**Rhodotorula toruloides RHTO_06682, RNA helicase [M7WCJ7]**

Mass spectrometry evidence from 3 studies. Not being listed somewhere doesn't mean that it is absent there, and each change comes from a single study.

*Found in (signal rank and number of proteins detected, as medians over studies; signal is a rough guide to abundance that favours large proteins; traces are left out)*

  cultured cells	no. 550 of 2800 (3 studies, 330 to 830)

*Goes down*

  Rhodotorula toruloides CBS 14 cells grown in batch bioreactor cultures under nitrogen limitation | xylose vs glucose as sole carbon source | 2.2x (n=3)
  Rhodotorula toruloides cells grown on xylose in batch bioreactors | 120 h stationary phase vs 48 h exponential phase | 2.1x (n=3)
  Rhodotorula toruloides cells grown on xylose in batch bioreactors | 168 h late stationary phase vs 48 h exponential phase | 2x (n=3)